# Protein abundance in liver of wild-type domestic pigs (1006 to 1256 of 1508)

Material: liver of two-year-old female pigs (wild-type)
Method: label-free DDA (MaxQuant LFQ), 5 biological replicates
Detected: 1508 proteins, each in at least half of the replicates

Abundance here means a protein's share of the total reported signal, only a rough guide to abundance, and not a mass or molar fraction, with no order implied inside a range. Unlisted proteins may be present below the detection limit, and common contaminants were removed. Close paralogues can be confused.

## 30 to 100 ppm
gene or accession	protein
ACP1	Low molecular weight phosphotyrosine protein phosphatase
APEH	Acylamino-acid-releasing enzyme
ATP2A2	Sarcoplasmic/endoplasmic reticulum calcium ATPase 2
ATP6V1A	V-type proton ATPase catalytic subunit A
CAPN1	Calpain-1 catalytic subunit
CAST	Calpastatin
CD47	Leukocyte surface antigen CD47
CLU	Clusterin
COASY	Bifunctional coenzyme A synthase
DCN	Decorin
ERO1A	ERO1-like protein alpha
FAU	Ubiquitin-like protein FUBI
Jup	Junction plakoglobin
LTF	Lactotransferrin
NAXE	NAD(P)H-hydrate epimerase
NLN	Neurolysin, mitochondrial
NP_001001867	galectin-1
NP_001026967	FAS-associated death domain protein
NP_001072147	CD81 antigen
NP_001090937	cytochrome c oxidase subunit NDUFA4
NP_001090944	NADH dehydrogenase
NP_001116558	basigin precursor
NP_001116568	hsp90 co-chaperone Cdc37
NP_001123450	cytochrome b-c1 complex subunit 9
NP_001131111	Na(+)/H(+) exchange regulatory cofactor NHE-RF2
NP_001132943	DNA-(apurinic or apyrimidinic site) lyase
NP_001137589	C-type lectin domain family 4 member G
NP_001138374	proteasome subunit beta type-3
NP_001153064	cytochrome b5 type B
NP_001153558	prothymosin alpha
NP_001161121	estradiol 17-beta-dehydrogenase 2
NP_001172092	enhancer of rudimentary homolog
NP_001172096	signal sequence receptor, alpha
NP_001177113	dnaJ homolog subfamily C member 3 precursor
NP_001177123	V-type proton ATPase subunit G 1
NP_001177156	NHP2-like protein 1
NP_001182250	long-chain-fatty-acid--CoA ligase 5
NP_001182263	ELAV-like protein 1
NP_001182307	valine--tRNA ligase
NP_001193280	periostin isoform 2 precursor
NP_001230377	eukaryotic translation initiation factor 4H isoform 2
NP_001230510	serine/threonine-protein phosphatase CPPED1
NP_001230537	phospholysine phosphohistidine inorganic pyrophosphate phosphatase
NP_001230558	lysosomal protective protein precursor
NP_001230730	ribose-phosphate pyrophosphokinase 2
NP_001230732	nuclear migration protein nudC
NP_001230825	glutaredoxin-3
NP_001231061	serpin H1 precursor
NP_001231150	RNA-binding protein 14
NP_001231176	cleavage and polyadenylation specificity factor subunit 5
NP_001231318	saccharopine dehydrogenase-like oxidoreductase
NP_001231384	proteasome subunit beta type-4
NP_001231470	mannose-1-phosphate guanyltransferase beta
NP_001231479	dual specificity mitogen-activated protein kinase kinase 2
NP_001231554	glutathione synthetase
NP_001231869	uroporphyrinogen decarboxylase
NP_001231937	26S protease regulatory subunit 7
NP_001279034	deoxynucleoside triphosphate triphosphohydrolase SAMHD1
NP_998948	resistin precursor
NP_999157	estrogen sulfotransferase
NP_999459	tropomodulin-3
OSTF1	Osteoclast-stimulating factor 1
PCMT1	Protein-L-isoaspartate(D-aspartate) O-methyltransferase
PGM3	Phosphoacetylglucosamine mutase
PLIN3	Perilipin-3
PREP	Prolyl endopeptidase
RENBP	N-acylglucosamine 2-epimerase
SERPINA1	Alpha-1-antitrypsin
TDH	L-threonine 3-dehydrogenase, mitochondrial
THOP1	Thimet oligopeptidase
TMSB10	Thymosin beta-10
UBE2D2	Ubiquitin-conjugating enzyme E2 D2
XP_001926213	deoxyribose-phosphate aldolase isoform X1
XP_001928111	14-3-3 protein eta
XP_001928782	26S protease regulatory subunit 10B
XP_001928898	LDLR chaperone MESD
XP_001928957	endophilin-B2 isoform X11
XP_001929323	2-deoxynucleoside 5-phosphate N-hydrolase 1 isoform X2
XP_003121581	eukaryotic translation initiation factor 3 subunit J
XP_003123949	isochorismatase domain-containing protein 1
XP_003124275	26S proteasome non-ATPase regulatory subunit 13
XP_003124496	coiled-coil-helix-coiled-coil-helix domain-containing protein 2
XP_003124992	all-trans-retinol 13,14-reductase
XP_003125038	mannosyl-oligosaccharide glucosidase
XP_003126481	N-acylneuraminate cytidylyltransferase
XP_003126970	nuclear transport factor 2
XP_003127107	heat shock protein beta-6
XP_003127676	EF-hand domain-containing protein D2
XP_003127785	acid sphingomyelinase-like phosphodiesterase 3b
XP_003127982	plasminogen activator inhibitor 1 RNA-binding protein isoform X4
XP_003128033	UPF0587 protein C1orf123 homolog
XP_003129135	N-acylethanolamine-hydrolyzing acid amidase
XP_003129362	eukaryotic translation initiation factor 4E isoform X2
XP_003132451	histone H1x
XP_003132745	60S ribosomal protein L24
XP_003133417	proline synthase co-transcribed bacterial homolog protein isoform X1
XP_003134100	endoplasmic reticulum-Golgi intermediate compartment protein 1 isoform X2
XP_003134775	NADH dehydrogenase
XP_003135287	mitochondrial import inner membrane translocase subunit Tim8 A
XP_003355118	mitochondrial pyruvate carrier 2
XP_003355772	adenine phosphoribosyltransferase isoform X4
XP_003355972	rRNA 2-O-methyltransferase fibrillarin
XP_003357800	ras-related protein Rab-18 isoform X1
XP_003358453	phosphatidylinositide phosphatase SAC1 isoform X1
XP_003360255	proteasome subunit alpha type-2
XP_003360292	pyruvate dehydrogenase E1 component subunit alpha, somatic form, mitochondrial
XP_003480386	40S ribosomal protein S27-like
XP_005653913	septin-9
XP_005655433	3-keto-steroid reductase isoform X2
XP_005656604	caspase-6 isoform X1
XP_005657046	fructose-bisphosphate aldolase C isoform X1
XP_005657399	RNA-binding protein EWS isoform X11
XP_005657566	cytochrome P450 2E1 isoform X1
XP_005660857	isoaspartyl peptidase/L-asparaginase isoform X2
XP_005660930	plasma protease C1 inhibitor isoform X1
XP_005661445	DAZ-associated protein 1 isoform X2
XP_005661912	actin-related protein 2/3 complex subunit 1A isoform X1
XP_005663294	CD5 antigen-like isoform X1
XP_005665622	transmembrane protein 14C isoform X4
XP_005665953	40S ribosomal protein S10 isoform X1
XP_005666698	OCIA domain-containing protein 2 isoform X1
XP_005669322	collagen alpha-5(VI) chain isoform X5
XP_005669508	tetranectin
XP_005670078	AP-2 complex subunit mu isoform X1
XP_005670197	60S ribosomal protein L35a
XP_005671695	translin isoform X1
XP_005671982	lupus La protein
XP_005673383	drebrin-like protein isoform X2
XP_005674066	translocon-associated protein subunit delta isoform X2
XP_013834051	60S ribosomal protein L9 isoform X1
XP_013834901	thy-1 membrane glycoprotein isoform X1
XP_013835161	serum paraoxonase/arylesterase 2 isoform X1
XP_013838560	small nuclear ribonucleoprotein Sm D3 isoform X1
XP_013841770	stomatin-like protein 2, mitochondrial
XP_013844801	complement factor I
XP_013845657	small glutamine-rich tetratricopeptide repeat-containing protein alpha isoform X1
XP_013845750	squalene synthase isoform X2
XP_013846326	3-beta-hydroxysteroid-Delta(8),Delta(7)-isomerase isoform X1
XP_013847913	ezrin
XP_013849639	atlastin-3 isoform X2
XP_013851035	RNA-binding protein FUS isoform X1
XP_013851951	NADH dehydrogenase
XP_013854888	cytochrome b-c1 complex subunit 6, mitochondrial isoform X2
XP_020918170	solute carrier organic anion transporter family member 2B1
XP_020919520	acyl-CoA:lysophosphatidylglycerol acyltransferase 1
XP_020920488	ras suppressor protein 1 isoform X3
XP_020920569	threonine synthase-like 1
XP_020920649	ADP-sugar pyrophosphatase isoform X1
XP_020920789	mitochondrial ornithine transporter 1 isoform X1
XP_020920924	ubiquitin-fold modifier 1 isoform X2
XP_020921673	eukaryotic initiation factor 4A-I isoform X1
XP_020921824	60S ribosomal protein L26 isoform X1
XP_020921897	acetyl-CoA carboxylase 1 isoform X5
XP_020922719	LIM and SH3 domain protein 1 isoform X1
XP_020923109	26S proteasome non-ATPase regulatory subunit 11
XP_020923218	unconventional myosin-Ic isoform X4
XP_020923404	complement component 1 Q subcomponent-binding protein, mitochondrial
XP_020923415	haloacid dehalogenase-like hydrolase domain-containing protein 3
XP_020923635	phosphoribosyl pyrophosphate synthase-associated protein 2 isoform X2
XP_020923760	ATP-binding cassette sub-family A member 8 isoform X11
XP_020924181	transforming protein RhoA isoform X1
XP_020924979	protein SEC13 homolog
XP_020926311	glutamine--tRNA ligase
XP_020926604	trifunctional purine biosynthetic protein adenosine-3
XP_020926910	lipoma-preferred partner
XP_020927098	3-oxoacyl-
XP_020927169	ATP-dependent 6-phosphofructokinase, liver type
XP_020927196	collagen alpha-1(XVIII) chain isoform X8
XP_020928244	protein transport protein Sec24C isoform X2
XP_020929117	BAG family molecular chaperone regulator 3
XP_020929678	cytochrome P450 2C18
XP_020930028	AP-1 complex subunit beta-1 isoform X4
XP_020931625	unconventional myosin-Ib isoform X6
XP_020932303	threonine--tRNA ligase, cytoplasmic
XP_020932553	clathrin interactor 1 isoform X2
XP_020932933	eukaryotic translation initiation factor 6 isoform X1
XP_020935450	arylsulfatase D isoform X2
XP_020935773	gap junction beta-1 protein
XP_020936710	dipeptidyl peptidase 2 isoform X1
XP_020936881	14 kDa phosphohistidine phosphatase isoform X8
XP_020937243	cytoplasmic dynein 1 heavy chain 1
XP_020937324	eukaryotic translation initiation factor 5
XP_020937608	lamina-associated polypeptide 2, isoforms beta/gamma isoform X3
XP_020937678	182 kDa tankyrase-1-binding protein
XP_020938218	epidermal growth factor receptor kinase substrate 8-like protein 2 isoform X3
XP_020938559	2-oxoisovalerate dehydrogenase subunit beta, mitochondrial isoform X1
XP_020939087	iodotyrosine deiodinase 1 isoform X1
XP_020940420	S-phase kinase-associated protein 1
XP_020940443	transforming growth factor-beta-induced protein ig-h3
XP_020940888	protein kinase C and casein kinase substrate in neurons protein 3
XP_020941477	mimecan isoform X1
XP_020941824	myosin-11
XP_020942084	major vault protein
XP_020942313	phosphomannomutase 2 isoform X1
XP_020942457	NADH dehydrogenase
XP_020943688	coronin-1A
XP_020943837	constitutive coactivator of PPAR-gamma-like protein 1 isoform X2
XP_020945470	protein S100-A13 isoform X2
XP_020945552	cathepsin S
XP_020947160	myristoylated alanine-rich C-kinase substrate
XP_020947366	cysteine sulfinic acid decarboxylase isoform X7
XP_020947463	nascent polypeptide-associated complex subunit alpha isoform X2
XP_020949000	enoyl-
XP_020950674	60S ribosomal protein L28 isoform X1
XP_020950862	protein RER1
XP_020951188	UDP-glucose 4-epimerase
XP_020951997	uncharacterized protein LOC100157017 isoform X3
XP_020953154	guanine nucleotide-binding protein G(I)/G(S)/G(T) subunit beta-1
XP_020953293	heterochromatin protein 1-binding protein 3 isoform X2
XP_020953682	gephyrin isoform X20
XP_020954305	serine/arginine-rich splicing factor 3
XP_020954807	mitochondrial 2-oxodicarboxylate carrier isoform X4
XP_020955154	acyl-coenzyme A thioesterase 4-like
XP_020955928	aminoacyl tRNA synthase complex-interacting multifunctional protein 1 isoform X1
XP_020956182	extracellular superoxide dismutase
XP_020957749	phosphatidylinositol-binding clathrin assembly protein isoform X22
XP_020957802	torsin A interacting protein 2 isoform X3
XP_020958330	mitochondrial import inner membrane translocase subunit Tim9

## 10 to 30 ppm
gene or accession	protein name
DSTN	Destrin
NP_001070685	serine/arginine-rich splicing factor 6
NP_001116676	tenascin-X precursor
NP_001124202	estradiol 17-beta-dehydrogenase 8
NP_001124205	adenylosuccinate lyase
NP_001229989	ras-related protein Rab-10
NP_001230634	thioredoxin, mitochondrial
NP_001230874	heat shock protein 75 kDa, mitochondrial
NP_001231327	pyruvate dehydrogenase E1 component subunit beta, mitochondrial
NP_001302705	ribokinase
NP_001335899	galectin-9 isoform 4
PPP2CA	Serine/threonine-protein phosphatase 2A catalytic subunit alpha isoform
PSMC5	26S proteasome regulatory subunit 8
RNF114	E3 ubiquitin-protein ligase RNF114
XP_001927837	annexin A7 isoform X2
XP_001928377	eukaryotic translation initiation factor 3 subunit A
XP_003123372	
XP_003126608	NADH dehydrogenase
XP_003128216	desmoplakin isoform X1
XP_005653924	signal recognition particle subunit SRP68
XP_005655861	programmed cell death protein 5
XP_005656654	integrin-linked protein kinase isoform X2
XP_005667590	nuclear ubiquitous casein and cyclin-dependent kinase substrate 1 isoform X1
XP_005671209	growth hormone-inducible transmembrane protein isoform X1
XP_020919646	dnaJ homolog subfamily A member 1 isoform X1
XP_020922188	kynurenine formamidase isoform X1
XP_020925101	ruvB-like 1 isoform X1
XP_020929584	sphingosine-1-phosphate lyase 1 isoform X4
XP_020930866	tensin-1
XP_020933989	sorting nexin-5 isoform X1
XP_020938970	alpha-parvin
XP_020944640	beta-1-syntrophin
XP_020950929	vesicle-associated membrane protein 3